== FAP33 Flagellar Associated Protein 33___(1 of 34) PTHR24198 - ANKYRIN REPEAT AND PROTEIN KINASE DOMAIN-CONTAINING PROTEIN in Chlamydomonas reinhardtii ==

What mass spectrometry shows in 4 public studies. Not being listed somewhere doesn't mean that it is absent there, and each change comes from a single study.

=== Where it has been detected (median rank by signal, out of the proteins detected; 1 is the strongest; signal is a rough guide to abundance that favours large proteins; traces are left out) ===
cultured cells — #1400 of 2900 (4 studies, 1100 to 1500)

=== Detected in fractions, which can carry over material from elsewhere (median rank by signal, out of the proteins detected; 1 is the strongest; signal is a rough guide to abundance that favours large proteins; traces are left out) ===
cilia — #41 of 940 (1 study)

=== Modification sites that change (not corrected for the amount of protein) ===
S1141 phosphorylation (CHLRE_14g614850v5): Chlamydomonas reinhardtii cells grown photoautotrophically in TP medium (strains CC-124, CC-125 and CC-4375 IFT46::YFP); high light for 24 h vs normal light: 6.4× lower (n=12)